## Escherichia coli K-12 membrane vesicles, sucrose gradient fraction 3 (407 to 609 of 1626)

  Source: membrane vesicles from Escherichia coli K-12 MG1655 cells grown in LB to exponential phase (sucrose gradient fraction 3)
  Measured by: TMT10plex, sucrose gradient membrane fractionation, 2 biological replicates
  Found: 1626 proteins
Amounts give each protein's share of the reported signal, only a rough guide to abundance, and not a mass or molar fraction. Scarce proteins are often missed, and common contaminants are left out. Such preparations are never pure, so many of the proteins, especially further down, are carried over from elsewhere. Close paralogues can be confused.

  yccS Inner membrane protein YccS: 590 ppm, usual location: cell inner membrane
  proS Proline--tRNA ligase: 590 ppm, usual location: cytoplasm
  lapB Lipopolysaccharide assembly protein B: 590 ppm, usual location: cell inner membrane
  proY Proline-specific permease ProY: 590 ppm, usual location: cell inner membrane
  hslU ATP-dependent protease ATPase subunit HslU: 590 ppm, usual location: cytoplasm
  mdtK Multidrug resistance protein MdtK: 580 ppm, usual location: cell inner membrane
  ftsQ Cell division protein FtsQ: 580 ppm, usual location: cell inner membrane
  frdC Fumarate reductase subunit C: 580 ppm, usual location: cell inner membrane
  srmB ATP-dependent RNA helicase SrmB: 570 ppm, usual location: cytoplasm
  exbB Biopolymer transport protein ExbB: 570 ppm, usual location: cell inner membrane
  rlmL Ribosomal RNA large subunit methyltransferase K/L: 570 ppm, usual location: cytoplasm
  pldB Lysophospholipase L2: 570 ppm, usual location: cell inner membrane
  nhaB Na(+)/H(+) antiporter NhaB: 560 ppm, usual location: cell inner membrane
  dedA Protein DedA: 560 ppm, usual location: cell inner membrane
  hprS Sensor histidine kinase HprS: 560 ppm, usual location: cell inner membrane
  parE DNA topoisomerase 4 subunit B: 560 ppm
  tolB Tol-Pal system protein TolB: 560 ppm, usual location: periplasm
  katG Catalase-peroxidase: 550 ppm
  pheT Phenylalanine--tRNA ligase beta subunit: 550 ppm, usual location: cytoplasm
  dgcQ Probable diguanylate cyclase DgcQ: 550 ppm, usual location: cell inner membrane
  narZ Respiratory nitrate reductase 2 alpha chain: 550 ppm, usual location: cell membrane
  nuoL NADH-quinone oxidoreductase subunit L: 550 ppm, usual location: cell inner membrane
  nlpA Lipoprotein 28: 550 ppm, usual location: cell inner membrane
  kgtP Alpha-ketoglutarate permease: 550 ppm, usual location: cell inner membrane
  yeaG Serine/threonine kinase YeaG: 540 ppm, usual location: cytoplasm
  rpsR Small ribosomal subunit protein bS18: 540 ppm
  pcnB Poly(A) polymerase I: 540 ppm, usual location: cytoplasm and cell inner membrane
  zntB Zinc transport protein ZntB: 540 ppm, usual location: cell inner membrane
  yfcH Epimerase family protein YfcH: 530 ppm
  oppA Periplasmic oligopeptide-binding protein OppA: 530 ppm, usual location: periplasm
  ccmH Cytochrome c-type biogenesis protein CcmH: 530 ppm, usual location: cell inner membrane
  ileS Isoleucine--tRNA ligase: 520 ppm, usual location: cytoplasm
  rbsC Ribose import permease protein RbsC: 520 ppm, usual location: cell inner membrane
  gsiA Glutathione import ATP-binding protein GsiA: 520 ppm, usual location: cell inner membrane
  rluB Ribosomal large subunit pseudouridine synthase B: 520 ppm
  rplX Large ribosomal subunit protein uL24: 520 ppm
  fdoI Formate dehydrogenase, cytochrome b556(fdo) subunit: 520 ppm, usual location: cell inner membrane
  dcuC Anaerobic C4-dicarboxylate transporter DcuC: 520 ppm, usual location: cell inner membrane
  nusB Transcription antitermination protein NusB: 510 ppm
  mdlB Multidrug resistance-like ATP-binding protein MdlB: 510 ppm, usual location: cell inner membrane
  perM Putative permease PerM: 510 ppm, usual location: cell membrane
  brnQ Branched-chain amino acid permease BrnQ: 510 ppm, usual location: cell inner membrane
  yrbL Uncharacterized protein YrbL: 510 ppm
  srlA PTS system glucitol/sorbitol-specific EIIC component: 510 ppm, usual location: cell inner membrane
  ttcA tRNA-cytidine(32) 2-sulfurtransferase: 510 ppm, usual location: cytoplasm
  mutS DNA mismatch repair protein MutS: 510 ppm
  fabZ 3-hydroxyacyl-[acyl-carrier-protein] dehydratase FabZ: 510 ppm, usual location: cytoplasm
  dauA C4-dicarboxylic acid transporter DauA: 510 ppm, usual location: cell inner membrane
  rluC Ribosomal large subunit pseudouridine synthase C: 510 ppm
  hisS Histidine--tRNA ligase: 510 ppm, usual location: cytoplasm
  metG Methionine--tRNA ligase: 500 ppm, usual location: cytoplasm
  dxs 1-deoxy-D-xylulose-5-phosphate synthase: 500 ppm
  ppc Phosphoenolpyruvate carboxylase: 500 ppm
  tyrR HTH-type transcriptional regulatory protein TyrR: 500 ppm, usual location: cytoplasm
  ftsA Cell division protein FtsA: 500 ppm, usual location: cell inner membrane
  degS Serine endoprotease DegS: 500 ppm, usual location: cell inner membrane
  rbfA 30S ribosome-binding factor: 500 ppm, usual location: cytoplasm
  dgcI Probable diguanylate cyclase DgcI: 500 ppm, usual location: cell membrane
  guaA GMP synthase [glutamine-hydrolyzing]: 490 ppm
  yedI Inner membrane protein YedI: 490 ppm, usual location: cell inner membrane
  blc Outer membrane lipoprotein Blc: 490 ppm, usual location: cell outer membrane
  sthA Soluble pyridine nucleotide transhydrogenase: 490 ppm, usual location: cytoplasm
  ccp Cytochrome c peroxidase Ccp: 490 ppm, usual location: cell inner membrane
  bcsG Cellulose biosynthesis protein BcsG: 490 ppm, usual location: cell inner membrane
  lpxK Tetraacyldisaccharide 4'-kinase: 490 ppm
  yqjE Inner membrane protein YqjE: 490 ppm, usual location: cell inner membrane
  yajR Inner membrane transport protein YajR: 490 ppm, usual location: cell inner membrane
  purL Phosphoribosylformylglycinamidine synthase: 490 ppm, usual location: cytoplasm
  rstB Sensor protein RstB: 490 ppm, usual location: cell inner membrane
  lysS Lysine--tRNA ligase: 490 ppm, usual location: cytoplasm
  hybA Hydrogenase-2 operon protein HybA: 480 ppm, usual location: periplasm
  ppk Polyphosphate kinase: 480 ppm, usual location: cell membrane
  baeS Signal transduction histidine-protein kinase BaeS: 480 ppm, usual location: cell inner membrane
  iscS Cysteine desulfurase IscS: 480 ppm, usual location: cytoplasm
  atpE ATP synthase subunit c: 480 ppm, usual location: cell inner membrane
  ispG 4-hydroxy-3-methylbut-2-en-1-yl diphosphate synthase (flavodoxin): 480 ppm
  evgS Sensor protein EvgS: 480 ppm, usual location: cell inner membrane
  fliL Flagellar protein FliL: 480 ppm, usual location: cell inner membrane
  glnD Bifunctional uridylyltransferase/uridylyl-removing enzyme: 480 ppm
  ydhJ Uncharacterized protein YdhJ: 480 ppm, usual location: membrane
  yheS Probable ATP-binding protein YheS: 480 ppm
  tolR Tol-Pal system protein TolR: 480 ppm, usual location: cell inner membrane
  ptsP Phosphoenolpyruvate-dependent phosphotransferase system: 480 ppm, usual location: cytoplasm
  qseC Sensor protein QseC: 480 ppm, usual location: cell inner membrane
  yhfK Uncharacterized protein YhfK: 480 ppm, usual location: cell membrane
  gpmI 2,3-bisphosphoglycerate-independent phosphoglycerate mutase: 470 ppm
  galP Galactose-proton symporter: 470 ppm, usual location: cell inner membrane
  rpoE ECF RNA polymerase sigma-E factor: 470 ppm, usual location: cytoplasm
  ypdA Sensor histidine kinase YpdA: 470 ppm, usual location: cell inner membrane
  alaA Glutamate-pyruvate aminotransferase AlaA: 470 ppm, usual location: cytoplasm
  yjiN Uncharacterized protein YjiN: 460 ppm, usual location: cell membrane
  eptB Kdo(2)-lipid A phosphoethanolamine 7''-transferase: 460 ppm, usual location: cell inner membrane
  cusS Sensor histidine kinase CusS: 460 ppm, usual location: cell inner membrane
  dsdA D-serine dehydratase: 460 ppm
  dsbB Disulfide bond formation protein B: 460 ppm, usual location: cell inner membrane
  lpxT Lipid A 1-diphosphate synthase: 460 ppm, usual location: cell inner membrane
  ygaM Uncharacterized protein YgaM: 460 ppm, usual location: cell inner membrane
  dnaB Replicative DNA helicase DnaB: 460 ppm
  yiaF Uncharacterized protein YiaF: 450 ppm
  yqhA UPF0114 protein YqhA: 450 ppm, usual location: cell membrane
  hemA Glutamyl-tRNA reductase: 450 ppm
  sufC Probable ATP-dependent transporter SufC: 450 ppm, usual location: cytoplasm
  yejF Uncharacterized ABC transporter ATP-binding protein YejF: 450 ppm
  hisP Histidine/lysine/arginine/ornithine transport ATP-binding protein HisP: 450 ppm, usual location: cell inner membrane
  fdnH Formate dehydrogenase, nitrate-inducible, iron-sulfur subunit: 450 ppm, usual location: cell inner membrane
  nhaA Na(+)/H(+) antiporter NhaA: 450 ppm, usual location: cell inner membrane
  nuoJ NADH-quinone oxidoreductase subunit J: 450 ppm, usual location: cell inner membrane
  hemH Ferrochelatase: 450 ppm, usual location: cytoplasm
  infC Translation initiation factor IF-3: 440 ppm, usual location: cytoplasm
  tsaD tRNA N6-adenosine threonylcarbamoyltransferase: 440 ppm, usual location: cytoplasm
  glnP Glutamine transport system permease protein GlnP: 440 ppm, usual location: cell inner membrane
  yaeH UPF0325 protein YaeH: 440 ppm
  btsS Sensor histidine kinase BtsS: 440 ppm, usual location: cell inner membrane
  rseB Sigma-E factor regulatory protein RseB: 440 ppm, usual location: periplasm
  ompR DNA-binding dual transcriptional regulator OmpR: 440 ppm, usual location: cytoplasm
  ccmE Cytochrome c-type biogenesis protein CcmE: 440 ppm, usual location: cell inner membrane
  ppsA Phosphoenolpyruvate synthase: 440 ppm
  flhA Flagellar biosynthesis protein FlhA: 440 ppm, usual location: cell inner membrane
  nirC Nitrite transporter NirC: 440 ppm, usual location: cell inner membrane
  ycjF UPF0283 membrane protein YcjF: 440 ppm, usual location: cell inner membrane
  nagC DNA-binding transcriptional dual regulator NagC: 430 ppm
  secE Protein translocase subunit SecE: 430 ppm, usual location: cell inner membrane
  sapF Putrescine export system ATP-binding protein SapF: 430 ppm, usual location: cell inner membrane
  waaG Lipopolysaccharide glucosyltransferase WaaG: 430 ppm, usual location: cell inner membrane
  metL Bifunctional aspartokinase/homoserine dehydrogenase 2: 430 ppm
  artP Arginine transport ATP-binding protein ArtP: 430 ppm, usual location: cell inner membrane
  rhlE ATP-dependent RNA helicase RhlE: 430 ppm, usual location: cytoplasm
  tatA Sec-independent protein translocase protein TatA: 430 ppm, usual location: cell inner membrane
  dnaE DNA polymerase III subunit alpha: 430 ppm, usual location: cytoplasm
  glpF Glycerol uptake facilitator protein: 430 ppm, usual location: cell inner membrane
  ghxP Guanine/hypoxanthine permease GhxP: 430 ppm, usual location: cell inner membrane
  yidE Putative transport protein YidE: 430 ppm, usual location: cell membrane
  yccA Modulator of FtsH protease YccA: 430 ppm, usual location: cell inner membrane
  dedD Cell division protein DedD: 420 ppm, usual location: cell inner membrane
  rpsK Small ribosomal subunit protein uS11: 420 ppm
  ypfJ Uncharacterized protein YpfJ: 420 ppm, usual location: membrane
  ycjN Putative ABC transporter periplasmic-binding protein YcjN: 420 ppm, usual location: periplasm
  crr PTS system glucose-specific EIIA component: 410 ppm, usual location: cytoplasm
  era GTPase Era: 410 ppm, usual location: cytoplasm and cell inner membrane
  mnmG tRNA uridine 5-carboxymethylaminomethyl modification enzyme MnmG: 410 ppm, usual location: cytoplasm
  waaL O-antigen ligase: 410 ppm, usual location: cell inner membrane
  potC Spermidine/putrescine transport system permease protein PotC: 410 ppm, usual location: cell inner membrane
  uspE Universal stress protein E: 410 ppm, usual location: cytoplasm
  uvrA UvrABC system protein A: 400 ppm, usual location: cytoplasm
  hscA Chaperone protein HscA: 400 ppm
  carB Carbamoyl phosphate synthase large chain: 400 ppm
  nuoM NADH-quinone oxidoreductase subunit M: 400 ppm, usual location: cell inner membrane
  rpsF Small ribosomal subunit protein bS6: 400 ppm
  modC Molybdenum import ATP-binding protein ModC: 400 ppm, usual location: cell inner membrane
  gltB Glutamate synthase [NADPH] large chain: 390 ppm
  malX PTS system maltose-specific EIICB component: 390 ppm, usual location: cell inner membrane
  ygiQ UPF0313 protein YgiQ: 390 ppm
  rsxE Ion-translocating oxidoreductase complex subunit E: 390 ppm, usual location: cell inner membrane
  obgE GTPase ObgE/CgtA: 390 ppm, usual location: cytoplasm
  tdcE PFL-like enzyme TdcE: 390 ppm, usual location: cytoplasm
  rplW Large ribosomal subunit protein uL23: 390 ppm
  ftsW Probable peptidoglycan glycosyltransferase FtsW: 390 ppm, usual location: cell inner membrane
  phoR Phosphate regulon sensor protein PhoR: 390 ppm, usual location: cell inner membrane
  mlaE Intermembrane phospholipid transport system permease protein MlaE: 380 ppm, usual location: cell inner membrane
  sapB Putrescine export system permease protein SapB: 380 ppm, usual location: cell inner membrane
  ybhF Probable multidrug ABC transporter ATP-binding protein YbhF: 380 ppm
  relA GTP pyrophosphokinase: 380 ppm
  ampE Protein AmpE: 380 ppm, usual location: cell inner membrane
  uraA Uracil permease: 380 ppm, usual location: cell inner membrane
  yniB Uncharacterized protein YniB: 380 ppm, usual location: cell membrane
  lptC Lipopolysaccharide export system protein LptC: 380 ppm, usual location: cell inner membrane
  fabI Enoyl-[acyl-carrier-protein] reductase [NADH] FabI: 380 ppm
  fetB Probable iron export permease protein FetB: 380 ppm, usual location: cell inner membrane
  ravA Regulatory ATPase RavA: 380 ppm, usual location: cytoplasm and cell inner membrane
  ligA DNA ligase: 380 ppm
  mdh Malate dehydrogenase: 380 ppm
  pdeB Probable cyclic di-GMP phosphodiesterase PdeB: 380 ppm, usual location: cell inner membrane
  ydbK Probable pyruvate-flavodoxin oxidoreductase: 370 ppm
  valS Valine--tRNA ligase: 370 ppm, usual location: cytoplasm
  gatD Galactitol 1-phosphate 5-dehydrogenase: 370 ppm
  ybjT Putative NAD(P)-binding protein YbjT: 370 ppm, usual location: cell inner membrane
  cadB Cadaverine/lysine antiporter: 370 ppm, usual location: cell inner membrane
  rpsL Small ribosomal subunit protein uS12: 360 ppm
  lysU Lysine--tRNA ligase, heat inducible: 360 ppm, usual location: cytoplasm
  napA Periplasmic nitrate reductase: 360 ppm, usual location: periplasm
  fdnI Formate dehydrogenase, nitrate-inducible, cytochrome b556(Fdn) subunit: 360 ppm, usual location: cell inner membrane
  menA 1,4-dihydroxy-2-naphthoate octaprenyltransferase: 360 ppm, usual location: cell inner membrane
  leuS Leucine--tRNA ligase: 360 ppm, usual location: cytoplasm
  ampG Anhydromuropeptide permease: 360 ppm, usual location: cell inner membrane
  pstA Phosphate transport system permease protein PstA: 360 ppm, usual location: cell inner membrane
  trhP tRNA hydroxylation protein P: 360 ppm
  yibQ Uncharacterized protein YibQ: 360 ppm
  yeeA Inner membrane protein YeeA: 360 ppm, usual location: cell inner membrane
  mdtB Multidrug resistance protein MdtB: 360 ppm, usual location: cell inner membrane
  rpsU Small ribosomal subunit protein bS21: 350 ppm
  sanA Protein SanA: 350 ppm, usual location: cell inner membrane
  creA Protein CreA: 350 ppm
  ppnN Pyrimidine/purine nucleotide 5'-monophosphate nucleosidase: 350 ppm
  aroP Aromatic amino acid transport protein AroP: 350 ppm, usual location: cell inner membrane
  gnd 6-phosphogluconate dehydrogenase, decarboxylating: 350 ppm
  murJ Lipid II flippase MurJ: 350 ppm, usual location: cell inner membrane
  rnc Ribonuclease 3: 350 ppm, usual location: cytoplasm
  proQ RNA chaperone ProQ: 350 ppm, usual location: cytoplasm
  ytjB Probable inner membrane protein Smp: 350 ppm, usual location: cell inner membrane
  hsdR Type I restriction enzyme EcoKI endonuclease subunit: 350 ppm
  sdaA L-serine dehydratase 1: 340 ppm
  helD DNA helicase IV: 340 ppm
  hns DNA-binding protein H-NS: 340 ppm, usual location: cytoplasm and nucleoid